## Macaca fascicularis RTN4RL2, Reticulon 4 receptor like 2

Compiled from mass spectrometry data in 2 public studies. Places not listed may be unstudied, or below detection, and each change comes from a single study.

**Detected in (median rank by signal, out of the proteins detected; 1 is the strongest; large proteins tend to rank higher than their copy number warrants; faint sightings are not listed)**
spinal cord: #520 of 5200 (1 study)
cerebral cortex: #2200 of 5300 (1 study)

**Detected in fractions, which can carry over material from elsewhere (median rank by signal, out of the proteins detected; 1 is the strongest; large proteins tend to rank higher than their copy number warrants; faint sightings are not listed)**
cerebral cortex, synaptosomes: #1700 of 7900 (1 study)